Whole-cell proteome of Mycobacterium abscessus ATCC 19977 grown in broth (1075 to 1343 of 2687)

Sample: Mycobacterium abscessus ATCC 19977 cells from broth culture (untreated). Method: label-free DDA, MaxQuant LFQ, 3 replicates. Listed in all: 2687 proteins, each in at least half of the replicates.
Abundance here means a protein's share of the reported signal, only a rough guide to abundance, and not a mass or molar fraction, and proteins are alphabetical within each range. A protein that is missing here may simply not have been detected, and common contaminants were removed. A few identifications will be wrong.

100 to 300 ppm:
Gene	Accession	Description
ackA	B1MIS7	Acetate kinase
cmk	B1MB31	Cytidylate kinase
coaE	B1MAV8	Dephospho-CoA kinase
coaX	B1MGV8	Type III pantothenate kinase
cysH	B1MN34	Adenosine 5'-phosphosulfate reductase
dxs	B1MCU7	1-deoxy-D-xylulose-5-phosphate synthase
era	B1MN45	GTPase Era
gatC	B1MDU9	Aspartyl/glutamyl-tRNA(Asn/Gln) amidotransferase subunit C
glnE	B1MNV3	Bifunctional glutamine synthetase adenylyltransferase/adenylyl-removing enzyme
ispH	B1MKQ3	4-hydroxy-3-methylbut-2-enyl diphosphate reductase
lepA	B1MN13	Elongation factor 4
ligA	B1MDV2	DNA ligase
lipB	B1MNX4	Octanoyltransferase
lnt	B1MAL6	Apolipoprotein N-acyltransferase
lspA	B1MC09	Lipoprotein signal peptidase
M	B1MCX1	Putative FAD-dependent pyridine nucleotide-disulphide oxidoreductase, similar to mercuric reductases protein
MAB_0011c	B1ME50	DUF3558 domain-containing protein
MAB_0038c	B1ME76	Possible forkhead-associated protein
MAB_0090c	B1MEC6	Probable oxidoreductase EphD
MAB_0130	B1MEG6	Putative hydrolase
MAB_0167	B1MEK3	Putative hydrolase
MAB_0173	B1MEK9	UbiA prenyltransferase family protein
MAB_0186c	B1MEM2	Probable arabinosyltransferase A
MAB_0203c	B1MEN9	Probable o-antigen/lipopolysaccharide transport ATP-binding protein ABC transporter RfbE
MAB_0255	B1MFF5	Putative acyl-CoA dehydrogenase
MAB_0307c	B1MFK6	Lipoprotein
MAB_0314c	B1MFL3	Possible transcriptional regulator, TetR family
MAB_0328	B1MFM7	Putative acyl-CoA dehydrogenase
MAB_0421	B1MFX0	Possible membrane-associated serine protease
MAB_0429	B1MFX8	Putative oligopeptide ABC transporter,ATP-binding protein
MAB_0431c	B1MGJ6	Inhibition of morphological differentiation protein
MAB_0437c	B1MGK2	DUF3892 domain-containing protein
MAB_0482c	B1MGP7	CN hydrolase domain-containing protein
MAB_0485	B1MGQ0	Putative oxidoreductase
MAB_0524c	B1MGT9	Probable conserved lipoprotein LpqG
MAB_0561	B1MGX5	Uncharacterized protein
MAB_0577c	B1MGZ1	Putative ABC transporter solute binding protein
MAB_0578c	B1MGZ2	Putative trehalose phosphatase
MAB_0598	B1MH12	Short-chain dehydrogenase/reductase
MAB_0608	B1MH22	Probable short-chain dehydrogenase/reductase
MAB_0610	B1MH24	DUF8021 domain-containing protein
MAB_0612c	B1MH26	Probable acetyl-CoA acetyltransferase FadA
MAB_0624	B1MH38	Probable hydratase/decarboxylase
MAB_0625	B1MH39	Acetaldehyde dehydrogenase 1
MAB_0626	B1MH40	4-hydroxy-2-oxovalerate aldolase 1
MAB_0642	B1MH56	Putative glyoxalase/bleomycin resistance protein
MAB_0647	B1MHS3	Possible transcriptional regulatory protein TetR
MAB_0680c	B1MHV5	Amidohydro_3 domain-containing protein
MAB_0695	B1MHX0	Putative fumarate reductase/succinate dehydrogenase
MAB_0705	B1MHX9	DoxX family protein
MAB_0710	B1MHY4	Secreted protein
MAB_0716c	B1MHZ0	Putative transcriptional regulator, MarR
MAB_0718c	B1MHZ2	NAD-dependent epimerase/dehydratase
MAB_0743c	B1MI17	DUF2993 domain-containing protein
MAB_0860c	B1MIZ8	DNA helicase
MAB_0868c	B1MJ06	Methyltransf_25 domain-containing protein
MAB_0881	B1MJ19	Hypothetical tRNA/rRNA methyltransferase
MAB_0894c	B1MJ32	Dihydrolipoyl dehydrogenase
MAB_0968c	B1MJA4	Bac_luciferase domain-containing protein
MAB_0986	B1MJC2	Putative transcriptional regulator, ArsR family
MAB_0992	B1MJC7	Probable arsenate reductase (ArsC)
MAB_1005c	B1MJD9	Putative MCE family protein
MAB_1025	B1MJF9	Serine/threonine-protein kinase
MAB_1029c	B1MJG3	Putative transcriptional regulator, MarR family
MAB_1036	B1MJH0	Putative TetR-family transcriptional regulator
MAB_1068c	B1MJK2	DUF1707 domain-containing protein
MAB_1076	B1MJL0	Mycobacterial persistence regulator MrpA (Two component response transcriptional regulatory protein)
MAB_1078	B1MK76	Putative serine protease
MAB_1097	B1MK94	DNA sulfur modification protein DndE
MAB_1138c	B1MKD4	Putative transcriptional regulator, MarR family
MAB_1177	B1MKH3	Uncharacterized protein
MAB_1186c	B1MKI2	3-hydroxyisobutyrate dehydrogenase
MAB_1204	B1MKK0	Uncharacterized protein
MAB_1206	B1MKK2	SnoaL-like domain-containing protein
MAB_1209	B1MKK5	Isoprenyl transferase
MAB_1289c	B1MKT5	SnoaL-like domain-containing protein
MAB_1330	B1MLJ1	L-glutamate gamma-semialdehyde dehydrogenase
MAB_1399	B1MLQ8	Probable peptidase
MAB_1407c	B1MLR6	Probable oxidoreductase
MAB_1421	B1MLT0	AAA_15 domain-containing protein
MAB_1458	B1MLW7	Conserved hypothetical transmembrane protein
MAB_1478	B1MLY7	MPN domain-containing protein
MAB_1483	B1MLZ2	Lactamase_B domain-containing protein
MAB_1509	B1MMN3	Transmembrane protein
MAB_1523c	B1MMP7	Integral membrane protein
MAB_1526	B1MMQ0	Putative short chain dehydrogenase/reductase
MAB_1527	B1MMQ1	Probable monooxygenase
MAB_1565c	B1MMT8	Alpha-amylase family protein
MAB_1589	B1MMW2	Putative transcriptional regulator, TetR family
MAB_1643	B1MN16	Putative glycosyl hydrolase
MAB_1706c	B1MN79	TPM_phosphatase domain-containing protein
MAB_1709c	B1MN82	Uncharacterized protein
MAB_1719	B1MNA3	PmbA_TldD_C domain-containing protein
MAB_1852c	B1MNN4	Hypothetical isochorismatase hydrolase
MAB_1889	B1MNS1	Probable L-carnitine dehydratase
MAB_1903	B1MNT5	GTP cyclohydrolase 1 type 2 homolog
MAB_1904	B1MNT6	zf-RING_7 domain-containing protein
MAB_1905	B1MNT7	Putative phosphoglycerate mutase
MAB_1944c	B1MNX5	Epimerase family protein
MAB_1954c	B1MNY5	Adenosylcobinamide kinase
MAB_1989c	B1MP20	Activator of Hsp90 ATPase homologue 1/2-like C-terminal domain-containing protein
MAB_1990	B1MP21	DNA-binding protein
MAB_1993	B1MP24	Methylenetetrahydrofolate reductase
MAB_2044	B1MP75	Probable phenylacetic acid degradation-related protein
MAB_2050	B1MP81	Putative HTH-type transcriptional regulator AraC
MAB_2066c	B1MP96	Biotin carboxylase
MAB_2084	B1MPB4	Alcohol dehydrogenase
MAB_2133	B1MPG3	Probable response regulator
MAB_2138	B1MPG8	NADH-quinone oxidoreductase, E subunit NuoE
MAB_2185	B1MAJ5	WYL domain-containing protein
MAB_2186	B1MAJ6	Protein pafC
MAB_2191c	B1MAK1	Probable 5-3 exonuclease
MAB_2192	B1MAK2	Probable dipeptidase PepE
MAB_2293	B1MAV3	Putative transcriptional regulator, MarR family
MAB_2302	B1MAW2	Probable conserved membrane protein, MmpS
MAB_2347c	B1MB07	Transmembrane protein
MAB_2384	B1MB44	Uncharacterized protein
MAB_2387	B1MB47	Activator of Hsp90 ATPase homologue 1/2-like C-terminal domain-containing protein
MAB_2395	B1MB55	Probable acyl-CoA dehydrogenase FadE
MAB_2406	B1MB66	Putative HTH-type transcriptional regulator
MAB_2418	B1MB78	Putative phenylacetic acid degradation-related protein
MAB_2443	B1MBA3	CinA-like protein
MAB_2469	B1MBC9	Barstar domain-containing protein
MAB_2474	B1MBD4	NlpC/P60 domain-containing protein
MAB_2513c	B1MBH3	Anti-sigma factor RsbW
MAB_2548c	B1MBK8	Methyltransf_25 domain-containing protein
MAB_2593	B1MBQ3	Putative transcriptional regulator, TetR
MAB_2629	B1MBT8	SnoaL-like domain-containing protein
MAB_2630	B1MBT9	Probable integral membrane cytochrome D ubiquinol oxidase (Subunit I) CydA
MAB_2641c	B1MBV0	TM2 domain-containing protein
MAB_2675	B1MBY4	Nudix hydrolase domain-containing protein
MAB_2710c	B1MC18	Putative kinase ArgK
MAB_2717c	B1MC25	CBS domain-containing protein
MAB_2720	B1MC28	Uncharacterized protein
MAB_2728c	B1MC36	Hypothetical invasion protein Inv1
MAB_2741	B1MC49	DUF5666 domain-containing protein
MAB_2755c	B1MC63	Glutathione synthase/ribosomal protein S6 modification enzyme
MAB_2810c	B1MCB8	Probable Fmu protein (SUN protein)
MAB_2848c	B1MCF6	Shikimate dehydrogenase (NADP(+))
MAB_2860c	B1MCG8	Deazaflavin-dependent nitroreductase
MAB_2873c	B1MCI1	Lactamase_B domain-containing protein
MAB_2876c	B1MCI4	Probable GTP pyrophosphokinase
MAB_2897c	B1MCK5	HIT domain-containing protein
MAB_2930c	B1MCN7	5-hydroxyisourate hydrolase
MAB_2942	B1MCP9	AB hydrolase-1 domain-containing protein
MAB_2982c	B1MCT9	Transcription initiation factor TFIID, subunit TAF12 (Also component of histone acetyltransferase SAGA)
MAB_3028	B1MCY5	RNA polymerase sigma factor
MAB_3047c	B1MD04	Transmembrane protein
MAB_3050	B1MD07	Putative glutamate ABC transporter, ATP-binding protein
MAB_3074c	B1MD31	Probable cell division protein FtsK
MAB_3093c	B1MD49	Transmembrane protein
MAB_3098	B1MD54	Probable transmembrane carbonic anhydrase
MAB_3100	B1MD56	Alanine dehydrogenase
MAB_3109c	B1MD65	Riboflavin biosynthesis protein
MAB_3129c	B1MD85	Uncharacterized protein
MAB_3185	B1MDE1	Transmembrane protein
MAB_3250c	B1MDK7	Probable transcriptional regulatory protein KdpE
MAB_3279c	B1MDN6	Putative phosphatase/kinase
MAB_3287c	B1MDP4	Putative cystathionine/methionine gamma-synthase/ lyase
MAB_3291	B1MDP8	Possible hydrolase MutT/NUDIX
MAB_3333	B1MDU0	Probable conserved lipoprotein LppZ
MAB_3352c	B1MDV9	Putative methionine synthase, vitamin-B12 independent
MAB_3364	B1MDX1	Methyltransf_11 domain-containing protein
MAB_3372	B1MDX9	Putative transcriptional regulator, TetR family
MAB_3376	B1MDY3	Activator of Hsp90 ATPase homologue 1/2-like C-terminal domain-containing protein
MAB_3378c	B1MDY5	Acetyltransferase
MAB_3390	B1MDZ7	Probable FeIII-dicitrate-binding periplasmic lipoprotein
MAB_3405	B1ME12	Putative short chain dehydrogenase/reductase
MAB_3477c	B1MEU7	MscS Mechanosensitive ion channel
MAB_3482	B1MEV2	NADPH-ferredoxin reductase FprA
MAB_3491	B1MEW1	Putative ATP-dependent Clp protease
MAB_3514c	B1MEY4	Possible transmembrane cation transporter
MAB_3526c	B1MEZ6	ZnMc domain-containing protein
MAB_3533c	B1MF03	Putative cobyrinic acid a,c-diamide synthase
MAB_3538	B1MF08	DAGKc domain-containing protein
MAB_3588	B1MF57	Putative acyl-CoA oxidase
MAB_3590c	B1MF59	Histidine kinase
MAB_3601c	B1MF70	Mannose-6-phosphate isomerase
MAB_3602c	B1MF71	TobH protein
MAB_3613c	B1MF82	dTDP-4-dehydrorhamnose reductase
MAB_3615	B1MF84	TIGR03089 family protein
MAB_3630c	B1MF98	HTH_30 domain-containing protein
MAB_3637c	B1MFA5	Putative aminoglycoside phosphotransferase
MAB_3649	B1MFB7	Aldehyde dehydrogenase (NAD(+))
MAB_3660	B1MFY9	Purine nucleoside phosphorylase
MAB_3665	B1MFZ4	Uncharacterized protein
MAB_3690	B1MG19	Lipoprotein
MAB_3760	B1MG89	Type VII secretion system protein EccE domain-containing protein
MAB_3767c	B1MG96	Sensor domain-containing protein
MAB_3779	B1MGA9	dTDP-glucose 4,6-dehydratase
MAB_3809c	B1MGD9	Probable cutinase Cut4
MAB_3824	B1MGF4	Phenylacetic acid degradation-like protein
MAB_3845c	B1MGH4	SHOCT domain-containing protein
MAB_3854	B1MGI3	DUF3060 domain-containing protein
MAB_3857c	B1MGI6	Probable enoyl-coa hydratase/isomerase
MAB_3860c	B1MGI9	Probable acyl-CoA dehydrogenase FadE
MAB_3866c	B1MGJ5	Putative amino acid permease
MAB_3884	B1MH77	Possible flavoprotein
MAB_3886c	B1MH79	Putative S-adenosyl-L-methionine-dependent methyltransferase MAB_3886c
MAB_3944	B1MHD7	Lipoprotein
MAB_3946c	B1MHD9	Putative short chain dehydrogenase/reductase
MAB_3947	B1MHE0	Possible oxidoreductase
MAB_3981c	B1MHH4	Probable zinc metalloprotease
MAB_4004c	B1MHJ7	HTH_17 domain-containing protein
MAB_4026c	B1MHL9	Probable transcriptional regulatory protein TetR
MAB_4054c	B1MHP7	Putative_PNPOx domain-containing protein
MAB_4058c	B1MHQ1	SRPBCC family protein
MAB_4076	B1MHR8	Putative nitrilase/cyanide hydratase
MAB_4107c	B1MIF9	Glycosyltransferase GtfA
MAB_4110c	B1MIG2	Probable acetyltransferase AtfA
MAB_4166c	B1MIL8	Putative luciferase-like protein
MAB_4172c	B1MIM4	Possible siderophore-binding protein
MAB_4220c	B1MIS2	Lipoprotein
MAB_4227c	B1MIS9	Putative glycosyl hydrolase
MAB_4270c	B1MIX2	Probable heat shock protein transcriptional regulator HspR
MAB_4306	B1MJM1	Putative transglutaminase-like protein
MAB_4336	B1MJQ1	Probable acyl-CoA dehydrogenase FadE
MAB_4418	B1MJY1	Succinate-semialdehyde dehydrogenase
MAB_4468	B1MK30	TfoX_N domain-containing protein
MAB_4496c	B1MK58	Luciferase-like monooxygenase
MAB_4533	B1MKV7	CoA_binding domain-containing protein
MAB_4553	B1MKX7	RNA polymerase sigma factor
MAB_4574c	B1MKZ8	Probable transcriptional regulator, TetR family
MAB_4580c	B1ML04	GST C-terminal domain-containing protein
MAB_4587c	B1ML11	Putative S-adenosyl-L-methionine-dependent methyltransferase MAB_4587c
MAB_4597c	B1ML21	Putative Mce family protein
MAB_4609c	B1ML33	Putative acyl-CoA dehydrogenase FadE
MAB_4630	B1ML54	DUF2510 domain-containing protein
MAB_4694c	B1MLB7	Glycosyltransferase
MAB_4737	B1MM20	Putative citrate lyase/aldolase
MAB_4738c	B1MM21	Putative amidohydrolase
MAB_4740	B1MM23	Possible beta-1,3-glucanase
MAB_4748c	B1MM31	Putative_PNPOx domain-containing protein
MAB_4813c	B1MM96	Uncharacterized protein
MAB_4826	B1MMA9	Helicase ATP-binding domain-containing protein
MAB_4828c	B1MMB1	Uncharacterized protein
MAB_4833c	B1MMB6	Uncharacterized protein
MAB_4868c	B1MMF1	Uncharacterized protein
MAB_4877c	B1MMG0	Uncharacterized protein
MAB_4901c	B1MMI4	Peptidoglycan glycosyltransferase
MAB_4926	B1MMK9	DUF445 domain-containing protein
MAB_4930	B1MML3	TIGR03084 family protein
MAB_4934c	B1MML7	Poly(A) polymerase PcnA
MAB_4936	B1MML9	Secreted protein
mfd	B1MKF3	Transcription-repair-coupling factor
mshC	B1MPE6	L-cysteine:1D-myo-inositol 2-amino-2-deoxy-alpha-D-glucopyranoside ligase
murA	O32849	UDP-N-acetylglucosamine 1-carboxyvinyltransferase
nadA	B1MBY3	Quinolinate synthase
nth	B1MFW7	Endonuclease III
oxaA	B1MN95	Membrane protein insertase YidC
pat	B1MFC0	Aromatic amino acid aminotransferase
pheA	B1MEG8	Prephenate dehydratase
prfA	B1MLV1	Peptide chain release factor 1
prmC	B1MLV2	Release factor glutamine methyltransferase
proA	B1MMZ1	Gamma-glutamyl phosphate reductase
purC	B1MHW4	Phosphoribosylaminoimidazole-succinocarboxamide synthase
purF	B1MHY7	Amidophosphoribosyltransferase
pyrB	B1MCD9	Aspartate carbamoyltransferase catalytic subunit
pyrF	B1MCD4	Orotidine 5-phosphate decarboxylase
pyrR	B1MCE0	Bifunctional protein PyrR
recR	B1MFL9	Recombination protein RecR
rimM	B1MDI4	Ribosome maturation factor RimM
rimP	B1MD92	Ribosome maturation factor RimP
rsmA	B1MKC7	Ribosomal RNA small subunit methyltransferase A
sepF	B1MP43	Cell division protein SepF
trpB	B1MBV3	Tryptophan synthase beta chain
tyrS	B1MB14	Tyrosine--tRNA ligase
upp	B1MFZ1	Uracil phosphoribosyltransferase
uvrA	B1MAX5	UvrABC system protein A